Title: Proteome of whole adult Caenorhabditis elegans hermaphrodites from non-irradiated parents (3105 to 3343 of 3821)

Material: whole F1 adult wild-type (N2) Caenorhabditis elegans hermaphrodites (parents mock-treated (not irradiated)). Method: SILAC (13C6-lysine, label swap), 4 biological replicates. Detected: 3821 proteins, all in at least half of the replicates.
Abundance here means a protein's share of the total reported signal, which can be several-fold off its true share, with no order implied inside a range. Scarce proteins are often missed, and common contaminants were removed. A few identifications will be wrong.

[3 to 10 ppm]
aak-1 – 5'-AMP-activated protein kinase catalytic subunit alpha-1 [P45894]
aakg-2 – Protein AAKG-2 [O02168]
acl-6 – Probable glycerol-3-phosphate acyltransferase, mitochondrial [Q22949]
acl-9 – Protein ACL-9 [Q23087]
acs-7 – Acyl-CoA synthetase 7 [Q17577]
adbp-1 – Adr-2-binding protein 1 [G5EDW1]
adr-2 – Double-stranded RNA-specific adenosine deaminase adr-2 [Q22618]
algn-9 – Alpha-1,2-mannosyltransferase algn-9 [P54002]
alh-11 – Protein ALH-11, isoform b [Q8MNS6]
alkb-8 – Protein ALKB-8 [Q9U3P9]
apm-1 – Protein APM-1 [O01755]
asfl-1 – Probable histone chaperone asf-1-like protein [Q17603]
B0238.1 – Protein B0238.1 [O16497]
B0513.2 – Protein B0513.2, isoform a [Q9U3S3]
bud-13 – BUD13 homolog [P30640]
C01B4.6 – Aldose 1-epimerase [G5ECR6]
C04F12.1 – Protein C04F12.1 [Q9XVF1]
C05C8.1 – Protein C05C8.1, isoform b [A6PVA5]
C08F8.2 – ATP-dependent RNA helicase SUV3 homolog, mitochondrial [Q17828]
C11H1.9 – Protein C11H1.9, isoform a [Q5WRP2]
C16A3.6 – Protein C16A3.6 [Q18035]
C17G10.1 – Protein C17G10.1 [Q09973]
C26B2.7 – Protein C26B2.7, isoform b [W6RY53]
C27F2.10 – PCI domain-containing protein 2 homolog [Q95QU0]
C34E10.10 – Protein C34E10.10 [Q95QS4]
C42D4.3 – Protein C42D4.3 [Q18572]
C44B7.7 – Protein C44B7.7 [Q18596]
C47B2.9 – Protein C47B2.9 [Q9U3L4]
C47E12.2 – Protein C47E12.2 [Q18683]
C49A9.2 – Protein C49A9.2 [O44154]
catp-3 – Protein CATP-3, isoform b [O16331]
cbp-1 – Protein cbp-1 [P34545]
ccf-1 – CCR4-NOT transcription complex subunit 7 [Q17345]
cdc-48.3 – ATPase family protein 2 homolog [Q21222]
ced-1 – Cell death abnormality protein 1 [Q9XWD6]
ced-3 – Cell death protein 3 [P42573]
CELE_D1005.2 – Protein D1005.2 [Q18910]
CELE_D1086.1 – Protein D1086.1 [O17726]
CELE_D1086.6 – Protein D1086.6 [O17729]
CELE_F09F7.6 – Protein F09F7.6 [Q19276]
CELE_F10A3.17 – Protein F10A3.17 [A7LPJ5]
CELE_F10B5.8 – Protein F10B5.8 [Q9U3K2]
CELE_F16B12.6 – Protein F16B12.6 [Q93520]
CELE_F17C11.10 – Protein F17C11.10 [Q19520]
CELE_F22D6.2 – Protein F22D6.2 [Q19723]
CELE_F29B9.1 – Protein F29B9.1 [Q9GYH9]
CELE_F35E12.10 – Protein F35E12.10 [O02362]
CELE_F40A3.2 – Protein F40A3.2 [O16265]
CELE_F52C12.6 – Protein F52C12.6, isoform b [U4PBM5]
CELE_F54E12.2 – Protein F54E12.2 [G5EEW5]
CELE_H11E01.3 – Protein H11E01.3 [O61802]
CELE_K03B8.6 – Protein K03B8.6 [Q21182]
CELE_K05C4.5 – Protein K05C4.5 [Q9XUU8]
CELE_K05C4.7 – Armadillo repeat-containing protein 1 [Q9XUU5]
CELE_K07C11.4 – Protein K07C11.4 [Q21266]
CELE_K09E4.3 – Protein K09E4.3, isoform a [Q9NAP7]
CELE_M01E11.2 – Protein M01E11.2 [P91401]
CELE_R04F11.3 – Protein R04F11.3 [Q21730]
CELE_R07E5.7 – Protein R07E5.7 [Q21821]
CELE_R09F10.1 – Protein R09F10.1 [Q23030]
CELE_R10H10.6 – Protein R10H10.6 [Q21918]
CELE_R11H6.5 – Protein R11H6.5 [O62349]
CELE_R13A5.10 – Protein R13A5.10 [Q95Y87]
CELE_T04A11.1 – Protein T04A11.1 [G5EG50]
CELE_T04B8.5 – Protein T04B8.5, isoform c [Q6A583]
CELE_T14B4.1 – Protein T14B4.1 [Q22484]
CELE_T18D3.1 – Protein T18D3.1 [Q22540]
CELE_T19B4.5 – Protein T19B4.5 [P91453]
CELE_T26A5.8 – Protein T26A5.8 [Q22798]
CELE_T27A3.6 – Molybdopterin synthase catalytic subunit [P91500]
CELE_VC5.2 – Protein VC5.2 [Q9TYU4]
CELE_W02B12.1 – Protein W02B12.1 [Q23119]
CELE_W07E6.2 – Protein W07E6.2 [Q9TYV3]
CELE_Y105C5B.15 – Purple acid phosphatase [A0A078BQP7]
CELE_Y26E6A.3 – Protein Y26E6A.3 [Q7YWR7]
CELE_Y32H12A.2 – Protein Y32H12A.2, isoform a [H2L0N5]
CELE_Y37E3.11 – Protein Y37E3.11, isoform a [Q9BKU2]
CELE_Y39C12A.1 – Protein Y39C12A.1 [Q9U2L2]
CELE_Y42A5A.5 – Protein Y42A5A.5 [Q7YWR3]
CELE_Y47D9A.1 – Protein Y47D9A.1, isoform b [Q9N4V2]
CELE_Y48A6B.10 – Protein Y48A6B.10, isoform b [F3Y5Q2]
CELE_Y48B6A.13 – Protein Y48B6A.13, isoform a [Q9U294]
CELE_Y49E10.4 – Protein Y49E10.4 [Q9XTU8]
CELE_Y53C10A.6 – Protein Y53C10A.6, isoform a [Q9XW51]
CELE_Y53F4B.14 – Protein Y53F4B.14, isoform a [Q9NAA4]
CELE_Y53G8B.1 – Protein Y53G8B.1 [Q9N4S0]
CELE_Y54G11A.7 – Protein Y54G11A.7 [Q9XW01]
CELE_Y55F3BR.1 – Protein Y55F3BR.1 [Q9N341]
CELE_Y57A10A.13 – Protein Y57A10A.13 [Q9NA69]
CELE_Y57G11A.2 – Protein Y57G11A.2 [G5EBG1]
CELE_Y57G11C.43 – Protein Y57G11C.43 [Q7YTI4]
CELE_Y57G11C.9 – Protein Y57G11C.9, isoform a [Q9U203]
CELE_Y66D12A.8 – Protein Y66D12A.8, isoform b [G2HK16]
CELE_Y67D2.7 – Protein Y67D2.7 [Q9BKQ7]
CELE_Y73B6BL.27 – Protein Y73B6BL.27 [Q9GUE9]
CELE_Y76A2B.5 – Protein Y76A2B.5 [Q9XWC9]
CELE_Y79H2A.3 – Protein Y79H2A.3, isoform c [H8ESF6]
CELE_ZC434.9 – Protein ZC434.9, isoform b [Q7JLE3]
CELE_ZK1248.11 – Protein ZK1248.11 [Q23420]
CELE_ZK858.7 – Protein ZK858.7 [Q94416]
CELE_ZK973.11 – Protein ZK973.11 [Q9N4L6]
cfim-1 – Protein CFIM-1 [Q93716]
chat-1 – CDC50 family protein chat-1 [H2L0H3]
chd-3 – Chromodomain-helicase-DNA-binding protein 3 homolog [Q22516]
clec-146 – Protein CLEC-146, isoform b [B7WNB3]
clec-223 – Protein CLEC-223 [O17562]
coa-7 – Cytochrome c oxidase assembly factor 7 homolog [Q23450]
cogc-4 – Conserved oligomeric Golgi complex subunit 4 [Q95XZ0]
col-71 – Cuticle collagen 71 [Q9N4U2]
cpsf-1 – Probable cleavage and polyadenylation specificity factor subunit 1 [Q9N4C2]
cpx-1 – Putative complexin-1 [Q9GUM7]
crld-1 – Protein disulfide isomerase crld-1 [Q19267]
crml-1 – Protein CRML-1 [Q21301]
cul-4 – Cullin-4 [Q17392]
cyb-3 – G2/mitotic-specific cyclin-B3 [Q10654]
cyn-10 – Peptidyl-prolyl cis-trans isomerase 10 [P52017]
D2023.4 – Thialysine N-epsilon-acetyltransferase [O17731]
dcr-1 – Endoribonuclease dcr-1 [P34529]
div-1 – DNA polymerase alpha subunit B [Q21625]
dpf-2 – Dipeptidyl peptidase family member 2 [Q18253]
dpy-26 – Condensin complex subunit dpy-26 [G5EGE9]
egg-6 – Leucine-rich repeat-containing protein egg-6 [P90920]
elpc-3 – Elongator complex protein 3 [Q23651]
emb-30 – Abnormal embryogenesis protein 30 [P34441]
endu-1 – Endoribonuclease endu-1 [Q21109]
erp-1 – Protein ERP-1, isoform b [Q8WT52]
exos-7 – Protein EXOS-7 [G5EDS8]
F10D7.3 – Uncharacterized monothiol glutaredoxin F10D7.3 [Q19297]
F10E9.4 – Uncharacterized protein F10E9.4 [P34398]
F13B12.1 – IWS1-like protein [Q19375]
F25B5.3 – Putative cytosolic 5'-nucleotidase 3 [Q09315]
F44B9.5 – Lipid droplet-regulating VLDL assembly factor AUP1 homolog [P34426]
F54F2.9 – Uncharacterized protein F54F2.9 [P34454]
fat-3 – Delta(6)-fatty-acid desaturase fat-3 [Q23221]
fat-5 – Delta(9)-fatty-acid desaturase fat-5 [G5ED44]
flap-1 – Protein FLAP-1, isoform a [H2KZX2]
fmo-1 – Dimethylaniline monooxygenase [G5EDP6]
frm-4 – Protein FRM-4, isoform a [H2KYZ6]
gip-2 – Gamma-tubulin interacting protein 2 [G5EF84]
gld-2 – Poly(A) RNA polymerase gld-2 [O17087]
gln-5 – Protein GLN-5 [Q9XVU2]
gly-10 – Putative polypeptide N-acetylgalactosaminyltransferase 10 [O45947]
gpa-16 – Guanine nucleotide-binding protein alpha-16 subunit [Q9N2V6]
gpb-2 – Guanine nucleotide-binding protein subunit beta-2 [Q20636]
grl-16 – Protein GRL-16, isoform a [Q9N2Z3]
grp-1 – GTP exchange factor for ARFs 1 [P34512]
hlh-30 – Helix-loop-helix protein 30 [H2KZZ2]
hpo-27 – Maestro heat-like repeat-containing protein family member 1 homolog [K8ERU3]
icp-1 – Incenp-like protein ICP-1 [G5EE37]
ify-1 – Securin-like protein [Q18235]
imb-2 – Protein IMB-2, isoform a [O62332]
immp-2 – Protein IMMP-2, isoform a [Q9N371]
itr-1 – Inositol 1,4,5-trisphosphate receptor itr-1 [Q9Y0A1]
jmjc-1 – Bifunctional lysine-specific demethylase and histidyl-hydroxylase NO66 [O01658]
klp-15 – Kinesin-like protein [P91400]
knl-1 – Outer kinetochore KNL1 complex subunit knl-1 [P34278]
larp-5 – Protein LARP-5, isoform b [H2KZU0]
let-413 – Protein Scribble homolog let-413 [O61967]
lex-1 – Tat-binding homolog 7 [P54816]
lias-1 – Lipoyl synthase, mitochondrial [Q21452]
lim-8 – Protein LIM-8, isoform a [Q95QI3]
lin-24 – Protein LIN-24, isoform a [Q17410]
lpr-3 – Protein LPR-3 [G5EEA2]
mics-1 – Mitochondrial scaffolding protein 1 [Q22638]
mog-1 – Probable pre-mRNA-splicing factor ATP-dependent RNA helicase mog-1 [P34498]
mog-3 – Protein MOG-3 [G5EBT5]
morc-1 – ATPase morc-1 [Q23243]
mppb-1 – Mitochondrial-processing peptidase subunit beta [Q23295]
mrck-1 – Serine/threonine-protein kinase mrck-1 [O01583]
mre-11 – Double-strand break repair protein mre-11 [Q23255]
mrps-11 – Protein MRPS-11 [Q23155]
mtx-1 – Metaxin-1 homolog [O45503]
nas-20 – Zinc metalloproteinase nas-20 [Q22396]
ncl-1 – B-box type zinc finger protein ncl-1 [P34611]
ncx-3 – Protein NCX-3 [G5ECW0]
ndc-80 – Kinetochore protein ndc-80 [Q17635]
nep-1 – Neprilysin-1 [Q18673]
nhx-2 – Na(+)/H(+) exchanger protein 2 [Q8T5S1]
nkcc-1 – Protein NKCC-1, isoform e [E9P898]
npp-2 – Protein NPP-2 [Q22078]
nrde-2 – Nuclear exosome regulator NRDE2 [G5EG51]
nuaf-3 – Protein NUAF-3, isoform c [B2MZC3]
obr-1 – Oxysterol-binding protein [Q95Q23]
oxy-4 – Probable cytosolic Fe-S cluster assembly factor oxy-4 [Q9N392]
pamn-1 – Probable peptidyl-glycine alpha-amidating monooxygenase pamn-1 [P83388]
pap-1 – Protein PAP-1 [Q9U2P3]
parp-1 – Poly [ADP-ribose] polymerase 1 [Q9N4H4]
pcp-1 – Putative serine protease pcp-1 [P34610]
pdp-1 – Protein PDP-1 [Q9N4M0]
pezo-1 – Piezo-type mechanosensitive ion channel component 1 [A0A061ACU2]
phip-1 – Protein PHIP-1 [P90861]
pid-1 – Protein pid-1 [Q19541]
pkn-1 – Protein PKN-1, isoform a [G5EFX2]
ppfr-1 – Serine/threonine-protein phosphatase 4 regulatory subunit 1 [G5ECH5]
pqn-83 – Protein PQN-83, isoform c [Q69YZ0]
prmt-7 – Protein arginine N-methyltransferase 7 [Q9XW42]
prp-38 – Protein PRP-38 [Q18942]
puf-3 – Protein PUF-3 [Q9U2G4]
qns-1 – Protein QNS-1, isoform b [F3Y5P6]
rabn-5 – Protein RABN-5 [Q19088]
rba-1 – Probable histone-binding protein rba-1 [P90917]
rfc-3 – Protein RFC-3 [Q18547]
rsa-2 – Regulator of spindle assembly protein 2 [G5EFV3]
sago-2 – Piwi-like protein [Q9GZG4]
scl-2 – Protein SCL-2, isoform a [Q20603]
sec-12 – Protein SEC-12 [Q21115]
sel-13 – Protein SEL-13 [Q22139]
sin-3 – Paired amphipathic helix protein sin-3 [A5JYW9]
smc-5 – Structural maintenance of chromosomes protein 5 [Q18237]
smg-4 – Protein SMG-4, isoform b [Q8WQF3]
smg-6 – Protein SMG-6, isoform a [Q9BL68]
sod-3 – Superoxide dismutase [Mn] 2, mitochondrial [P41977]
spt-4 – Transcription elongation factor SPT4 [Q9TZ93]
srr-4 – Protein SRR-4, isoform a [O44618]
syp-4 – Synaptonemal complex protein 4 [Q9N5K3]
T05G5.1 – Uncharacterized protein T05G5.1 [P34554]
T09B9.4 – Uncharacterized protein T09B9.4 [Q09350]
tbc-3 – Protein TBC-3, isoform a [Q7JL36]
thoc-2 – Protein THOC-2 [Q18033]
tlk-1 – Serine/threonine-protein kinase tousled-like 1 [P34314]
tns-1 – Tensin homolog [H2L045]
tps-2 – Alpha,alpha-trehalose-phosphate synthase [UDP-forming] 2 [O45380]
trip-4 – ASC-1 [G5EDK1]
ubh-1 – Ubiquitin carboxyl-terminal hydrolase [Q9UAV3]
ubh-2 – Ubiquitin carboxyl-terminal hydrolase [Q8MNY0]
ugt-45 – Protein UGT-45, isoform a [Q965X5]
ugt-48 – Putative UDP-glucuronosyltransferase ugt-48 [Q18081]
unc-16 – JNK-interacting protein [P34609]
unc-68 – Protein UNC-68, isoform b [B7WN66]
unc-94 – Tropomodulin [O01479]
usp-48 – Ubiquitin carboxyl-terminal hydrolase usp-48 [G5ECC7]
vacl-14 – Protein VACL-14 [Q21225]
vrk-1 – Serine/threonine-protein kinase VRK1 [Q19848]
wbp-11 – WW domain-binding protein wbp-11 [Q09556]
xnp-1 – Transcriptional regulator ATRX homolog [Q9U7E0]
xpo-3 – Protein XPO-3, isoform a [Q9GYQ7]
Y75B8A.31 – FAM172 family protein homolog Y75B8A.31 [Q9XW78]
ZK1128.1 – Protein arginine methyltransferase NDUFAF7 homolog, mitochondrial [Q09644]
ZK632.2 – Uncharacterized protein ZK632.2 [P34648]